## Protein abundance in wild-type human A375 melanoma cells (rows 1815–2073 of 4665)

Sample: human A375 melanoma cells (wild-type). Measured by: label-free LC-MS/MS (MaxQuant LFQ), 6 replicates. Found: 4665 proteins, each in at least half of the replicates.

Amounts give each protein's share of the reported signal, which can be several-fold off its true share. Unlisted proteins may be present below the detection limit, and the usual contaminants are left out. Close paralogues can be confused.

Methionine aminopeptidase 1 (METAP1): 74 ppm; Dihydropyrimidinase-related protein 5 (DPYSL5): 74 ppm; Sorting nexin-1 (SNX1): 74 ppm; Acetyl-CoA carboxylase 1 (ACACA): 74 ppm; Inhibitor of nuclear factor kappa-B kinase subunit alpha (CHUK): 74 ppm; Ataxin-10 (ATXN10): 74 ppm; Zinc finger RNA-binding protein (ZFR): 74 ppm; Prostaglandin E synthase 2 (PTGES2): 74 ppm; Paired amphipathic helix protein Sin3a (SIN3A): 73 ppm; Polyglutamine-binding protein 1 (PQBP1): 73 ppm; Microfibrillar-associated protein 1 (MFAP1): 73 ppm; Activity-dependent neuroprotector homeobox protein (ADNP): 73 ppm; Caveolae-associated protein 3 (CAVIN3): 73 ppm.
182 kDa tankyrase-1-binding protein (TNKS1BP1): 73 ppm; Translin-associated protein X (TSNAX): 73 ppm; Ribosomal biogenesis protein LAS1L (LAS1L): 73 ppm; Transcription factor p65 (RELA): 73 ppm; Creatine kinase U-type, mitochondrial (CKMT1A): 73 ppm; Guanine nucleotide-binding protein subunit alpha-11 (GNA11): 73 ppm; Phosphoacetylglucosamine mutase (PGM3): 73 ppm; Guanine nucleotide-binding protein G(i) subunit alpha-3 (GNAI3): 73 ppm; Peptidyl-prolyl cis-trans isomerase NIMA-interacting 4 (PIN4): 72 ppm; Metaxin-2 (MTX2): 72 ppm; Vesicle-associated membrane protein 7 (VAMP7): 72 ppm; 2',5'-phosphodiesterase 12 (PDE12): 72 ppm; V-type proton ATPase subunit C 1 (ATP6V1C1): 72 ppm.
NADP-dependent malic enzyme (ME1): 72 ppm; Aldo-keto reductase family 1 member C2 (AKR1C2): 72 ppm; LIM domain and actin-binding protein 1 (LIMA1): 72 ppm; Synaptojanin-2-binding protein (SYNJ2BP): 72 ppm; Protein unc-45 homolog A (UNC45A): 72 ppm; Beta-hexosaminidase subunit alpha (HEXA): 72 ppm; Serine/threonine-protein kinase VRK1 (VRK1): 72 ppm; Translocating chain-associated membrane protein 1 (TRAM1): 72 ppm; Arf-GAP domain and FG repeat-containing protein 1 (AGFG1): 72 ppm; D-aminoacyl-tRNA deacylase 1 (DTD1): 72 ppm; Small nuclear ribonucleoprotein F (SNRPF): 72 ppm; Caldesmon (CALD1): 72 ppm; Septin-8 (SEPTIN8): 72 ppm.
General transcription factor 3C polypeptide 4 (GTF3C4): 72 ppm; MMS19 nucleotide excision repair protein homolog (MMS19): 72 ppm; Asparaginyl-tRNA synthetase (NARS2): 72 ppm; DNA repair protein RAD50 (RAD50): 72 ppm; Chromosome alignment-maintaining phosphoprotein 1 (CHAMP1): 72 ppm; Inosine-5'-monophosphate dehydrogenase 1 (IMPDH1): 72 ppm; Exosome complex component RRP46 (EXOSC5): 72 ppm; Exportin-5 (XPO5): 71 ppm; Protein NDRG3 (NDRG3): 71 ppm; Double-strand break repair protein MRE11 (MRE11): 71 ppm; Small ribosomal subunit protein uS7m (MRPS7): 71 ppm; Testin (TES): 71 ppm; Signal transducer and activator of transcription 3 (STAT3): 71 ppm.
mRNA-decapping enzyme 1A (DCP1A): 71 ppm; AP-3 complex subunit beta-1 (AP3B1): 71 ppm; Ras GTPase-activating-like protein IQGAP2 (IQGAP2): 71 ppm; Double-strand-break repair protein rad21 homolog (RAD21): 71 ppm; BRISC and BRCA1-A complex member 2 (BABAM2): 71 ppm; Multifunctional methyltransferase subunit TRM112-like protein (TRMT112): 71 ppm; Oxysterol-binding protein-related protein 10 (OSBPL10): 71 ppm; 60S ribosomal export protein NMD3 (NMD3): 71 ppm; Prenylcysteine oxidase 1 (PCYOX1): 71 ppm; Mannose-6-phosphate isomerase (MPI): 71 ppm; STE20-like serine/threonine-protein kinase (SLK): 70 ppm; Nucleolar protein 6 (NOL6): 70 ppm; Epsin-1 (EPN1): 70 ppm.
2-oxoglutarate dehydrogenase complex component E1 (OGDH): 70 ppm; Lymphokine-activated killer T-cell-originated protein kinase (PBK): 70 ppm; Protein CMSS1 (CMSS1): 70 ppm; Malectin (MLEC): 70 ppm; BAG family molecular chaperone regulator 3 (BAG3): 70 ppm; Threonine--tRNA ligase, mitochondrial (TARS2): 70 ppm; Nucleoporin Nup37 (NUP37): 70 ppm; ATP-dependent RNA helicase DDX50 (DDX50): 70 ppm; Oxysterol-binding protein-related protein 9 (OSBPL9): 70 ppm; Periodic tryptophan protein 2 homolog (PWP2): 70 ppm; Cytosolic Fe-S cluster assembly factor NUBP2 (NUBP2): 70 ppm; Transmembrane protein 11, mitochondrial (TMEM11): 70 ppm; Golgi apparatus protein 1 (GLG1): 70 ppm.
PHD finger-like domain-containing protein 5A (PHF5A): 70 ppm; Ubiquitin carboxyl-terminal hydrolase 9X (USP9X): 69 ppm; Pyruvate carboxylase, mitochondrial (PC): 69 ppm; Melanoma-associated antigen C2 (MAGEC2): 69 ppm; Scaffold protein ILK (ILK): 69 ppm; Glycogen [starch] synthase, muscle (GYS1): 69 ppm; Mitochondrial import inner membrane translocase subunit Tim23 (TIMM23): 69 ppm; Glycogen synthase kinase-3 beta (GSK3B): 69 ppm; Protein PRRC2C (PRRC2C): 69 ppm; Large ribosomal subunit protein uL14m (MRPL14): 68 ppm; AT-rich interactive domain-containing protein 1A (ARID1A): 68 ppm; Coatomer subunit gamma-2 (COPG2): 68 ppm; NPC intracellular cholesterol transporter 2 (NPC2): 68 ppm.
Osteoclast-stimulating factor 1 (OSTF1): 68 ppm; Astrocytic phosphoprotein PEA-15 (PEA15): 68 ppm; ER membrane protein complex subunit 1 (EMC1): 68 ppm; CD151 antigen (CD151): 68 ppm; Rho guanine nucleotide exchange factor 1 (ARHGEF1): 68 ppm; Polypyrimidine tract-binding protein 3 (PTBP3): 68 ppm; Coiled-coil domain-containing protein 6 (CCDC6): 68 ppm; Peptidyl-prolyl cis-trans isomerase-like 3 (PPIL3): 68 ppm; Protein transport protein Sec23B (SEC23B): 68 ppm; SURP and G-patch domain-containing protein 2 (SUGP2): 68 ppm; Probable ATP-dependent RNA helicase DDX56 (DDX56): 68 ppm; Alpha-aminoadipic semialdehyde synthase, mitochondrial (AASS): 68 ppm; Large ribosomal subunit protein bL19m (MRPL19): 68 ppm.
Superoxide dismutase [Mn], mitochondrial (SOD2): 68 ppm; Small ribosomal subunit protein mS27 (MRPS27): 68 ppm; Ribosomal RNA-processing protein 8 (RRP8): 68 ppm; Large ribosomal subunit protein mL39 (MRPL39): 67 ppm; Gamma-adducin (ADD3): 67 ppm; Type-1 angiotensin II receptor-associated protein (AGTRAP): 67 ppm; Oxidized purine nucleoside triphosphate hydrolase (NUDT1): 67 ppm; Sodium/potassium-transporting ATPase subunit beta-1 (ATP1B1): 67 ppm; Protein phosphatase 1F (PPM1F): 67 ppm; Prolyl 4-hydroxylase subunit alpha-2 (P4HA2): 67 ppm; Nectin-2 (NECTIN2): 67 ppm; Pseudouridylate synthase 7 homolog (PUS7): 67 ppm; Exocyst complex component 4 (EXOC4): 67 ppm.
Growth hormone-inducible transmembrane protein (GHITM): 67 ppm; Prostaglandin reductase 1 (PTGR1): 67 ppm; Integrin alpha-V (ITGAV): 67 ppm; Actin-related protein 2/3 complex subunit 5-like protein (ARPC5L): 67 ppm; Endophilin-B1 (SH3GLB1): 67 ppm; Lysosomal Pro-X carboxypeptidase (PRCP): 67 ppm; Cilia- and flagella-associated protein 20 (CFAP20): 67 ppm; Leukocyte elastase inhibitor (SERPINB1): 67 ppm; V-type proton ATPase subunit H (ATP6V1H): 67 ppm; Ribosome biogenesis protein NOP53 (NOP53): 67 ppm; THO complex subunit 2 (THOC2): 67 ppm; Cytochrome b5 (CYB5A): 67 ppm; Glutathione S-transferase LANCL1 (LANCL1): 67 ppm.
LanC-like protein 2 (LANCL2): 67 ppm; FAST kinase domain-containing protein 2, mitochondrial (FASTKD2): 67 ppm; SWI/SNF-related matrix-associated actin-dependent regulator of chromatin subfamily E member 1 (SMARCE1): 67 ppm; Protein KRI1 homolog (KRI1): 66 ppm; Protein NDRG1 (NDRG1): 66 ppm; Cytoplasmic dynein 2 heavy chain 1 (DYNC2H1): 66 ppm; Very long chain fatty acid elongase 1 (ELOVL1): 66 ppm; Protein SCO1 homolog, mitochondrial (SCO1): 66 ppm; DnaJ homolog subfamily C member 11 (DNAJC11): 66 ppm; Exosome complex component RRP40 (EXOSC3): 66 ppm; Protein ITPRID2 (ITPRID2): 66 ppm; Exportin-7 (XPO7): 66 ppm; CD9 antigen (CD9): 66 ppm.
RNA-binding protein Musashi homolog 2 (MSI2): 66 ppm; Elongin-A (ELOA): 66 ppm; Thioredoxin, mitochondrial (TXN2): 66 ppm; Heat shock 70 kDa protein 4L (HSPA4L): 66 ppm; Nucleolar GTP-binding protein 2 (GNL2): 66 ppm; Medium-chain acyl-CoA ligase ACSF2, mitochondrial (ACSF2): 66 ppm; Lysosomal alpha-glucosidase (GAA): 66 ppm; Synaptosomal-associated protein 23 (SNAP23): 66 ppm; Peptidyl-prolyl cis-trans isomerase-like 4 (PPIL4): 66 ppm; Serine/threonine-protein phosphatase 4 catalytic subunit (PPP4C): 66 ppm; Transmembrane protein 263 (TMEM263): 65 ppm; Transmembrane 9 superfamily member 2 (TM9SF2): 65 ppm; Protein LLP homolog (LLPH): 65 ppm.
Zinc finger CCCH-type antiviral protein 1 (ZC3HAV1): 65 ppm; RNA ligase 1 (RLIG1): 65 ppm; ATP-dependent DNA/RNA helicase DHX36 (DHX36): 65 ppm; Deoxynucleotidyltransferase terminal-interacting protein 2 (DNTTIP2): 65 ppm; RRP15-like protein (RRP15): 65 ppm; RNA transcription, translation and transport factor protein (RTRAF): 65 ppm; Cyclin-dependent kinase 5 (CDK5): 65 ppm; COP9 signalosome complex subunit 8 (COPS8): 65 ppm; Pre-mRNA-splicing factor SPF27 (BCAS2): 65 ppm; UBX domain-containing protein 7 (UBXN7): 65 ppm; Synapse-associated protein 1 (SYAP1): 65 ppm; Sedoheptulokinase (SHPK): 65 ppm; Prolyl 3-hydroxylase OGFOD1 (OGFOD1): 65 ppm.
Small ribosomal subunit protein mS39 (PTCD3): 65 ppm; Queuine tRNA-ribosyltransferase catalytic subunit 1 (QTRT1): 65 ppm; Mini-chromosome maintenance complex-binding protein (MCMBP): 65 ppm; Replication termination factor 2 (RTF2): 65 ppm; Rab3 GTPase-activating protein catalytic subunit (RAB3GAP1): 65 ppm; Sulfhydryl oxidase 2 (QSOX2): 64 ppm; Transducin beta-like protein 2 (TBL2): 64 ppm; Nardilysin (NRDC): 64 ppm; 45 kDa calcium-binding protein (SDF4): 64 ppm; Serine/threonine-protein kinase 10 (STK10): 64 ppm; DDB1- and CUL4-associated factor 7 (DCAF7): 64 ppm; Dolichyl-diphosphooligosaccharide--protein glycosyltransferase subunit STT3B (STT3B): 64 ppm; Nicastrin (NCSTN): 64 ppm.
Fermitin family homolog 2 (FERMT2): 64 ppm; Pre-mRNA 3'-end-processing factor FIP1 (FIP1L1): 64 ppm; KRR1 small subunit processome component homolog (KRR1): 64 ppm; ADP-ribosylation factor GTPase-activating protein 1 (ARFGAP1): 64 ppm; Transformation/transcription domain-associated protein (TRRAP): 64 ppm; Splicing factor 45 (RBM17): 64 ppm; Nuclear pore complex protein Nup88 (NUP88): 64 ppm; Nucleotide triphosphate diphosphatase NUDT15 (NUDT15): 64 ppm; Mitochondrial import receptor subunit TOM22 homolog (TOMM22): 63 ppm; PDZ and LIM domain protein 7 (PDLIM7): 63 ppm; CCR4-NOT transcription complex subunit 1 (CNOT1): 63 ppm; Exosome complex component MTR3 (EXOSC6): 63 ppm; NF-kappa-B-repressing factor (NKRF): 63 ppm.
Mannose-1-phosphate guanylyltransferase catalytic subunit beta (GMPPB): 63 ppm; Symplekin (SYMPK): 63 ppm; ATP-dependent zinc metalloprotease YME1L1 (YME1L1): 63 ppm; U3 small nucleolar ribonucleoprotein protein MPP10 (MPHOSPH10): 63 ppm; 3-mercaptopyruvate sulfurtransferase (MPST): 63 ppm; Adenosine kinase (ADK): 63 ppm; ATP-binding cassette sub-family D member 3 (ABCD3): 63 ppm; Zinc finger CCCH-type with G patch domain-containing protein (ZGPAT): 63 ppm; Torsin-1A-interacting protein 2 (TOR1AIP2): 63 ppm; Dynamin-like GTPase OPA1, mitochondrial (OPA1): 63 ppm; Thimet oligopeptidase (THOP1): 63 ppm; Aldehyde dehydrogenase family 16 member A1 (ALDH16A1): 62 ppm; Replication factor C subunit 3 (RFC3): 62 ppm.
Nitric oxide synthase-interacting protein (NOSIP): 62 ppm; DDB1- and CUL4-associated factor 13 (DCAF13): 62 ppm; SUN domain-containing protein 2 (SUN2): 62 ppm; NADH dehydrogenase [ubiquinone] 1 alpha subcomplex subunit 11 (NDUFA11): 62 ppm; COMM domain-containing protein 3 (COMMD3): 62 ppm; Striatin-3 (STRN3): 62 ppm; Serine/threonine-protein kinase Nek7 (NEK7): 62 ppm; Translation initiation factor eIF2B subunit beta (EIF2B2): 62 ppm; GDP-L-fucose synthase (GFUS): 62 ppm; Vacuolar protein sorting-associated protein 4A (VPS4A): 62 ppm; Persulfide dioxygenase ETHE1, mitochondrial (ETHE1): 62 ppm; Cleavage stimulation factor subunit 3 (CSTF3): 62 ppm; Phosphomannomutase 2 (PMM2): 62 ppm.
SHC-transforming protein 1 (SHC1): 62 ppm; Proteasome inhibitor PI31 subunit (PSMF1): 62 ppm; N-alpha-acetyltransferase 25, NatB auxiliary subunit (NAA25): 62 ppm; E3 ubiquitin-protein ligase RBX1 (RBX1): 62 ppm; NHL repeat-containing protein 2 (NHLRC2): 62 ppm; Protein Dr1 (DR1): 62 ppm; Exosome complex component 10 (EXOSC10): 62 ppm; MTOR-associated protein MEAK7 (MEAK7): 62 ppm; Ubiquitin carboxyl-terminal hydrolase isozyme L3 (UCHL3): 62 ppm; Protein DDI1 homolog 2 (DDI2): 62 ppm; Interferon-induced protein with tetratricopeptide repeats 5 (IFIT5): 61 ppm; RNA binding protein fox-1 homolog 2 (RBFOX2/RBFOX1): 61 ppm; Peptidyl-prolyl cis-trans isomerase FKBP5 (FKBP5): 61 ppm.
Ribosomal RNA processing protein 1 homolog A (RRP1): 61 ppm; SPARC (SPARC): 61 ppm; Probable E3 ubiquitin-protein ligase IRF2BPL (IRF2BPL): 61 ppm; Protein arginine N-methyltransferase 3 (PRMT3): 61 ppm; Lysine-specific histone demethylase 1A (KDM1A): 61 ppm; SWI/SNF-related matrix-associated actin-dependent regulator of chromatin subfamily D member 2 (SMARCD2): 61 ppm; Tight junction protein 1 (TJP1): 61 ppm; Cation-independent mannose-6-phosphate receptor (IGF2R): 61 ppm; Alpha-globin transcription factor CP2 (TFCP2): 61 ppm; Small ribosomal subunit protein mS31 (MRPS31): 61 ppm; Tropomyosin alpha-1 chain (TPM1): 61 ppm; Vacuolar protein sorting-associated protein 45 (VPS45): 61 ppm; PDZ domain-containing protein GIPC1 (GIPC1): 61 ppm.
Lysosomal acid lipase/cholesteryl ester hydrolase (LIPA): 61 ppm; Telomere-associated protein RIF1 (RIF1): 61 ppm; Small ribosomal subunit protein uS9m (MRPS9): 61 ppm; Lysosomal acid glucosylceramidase (GBA1): 61 ppm; TBC1 domain family member 13 (TBC1D13): 61 ppm; Pumilio homolog 1 (PUM1): 61 ppm; YTH domain-containing family protein 3 (YTHDF3): 61 ppm; RNA-binding protein NOB1 (NOB1): 61 ppm; SR-related and CTD-associated factor 8 (SCAF8): 61 ppm; Muscleblind-like protein 1 (MBNL1): 61 ppm; Pericentriolar material 1 protein (PCM1): 61 ppm; Large ribosomal subunit protein uL3m (MRPL3): 61 ppm.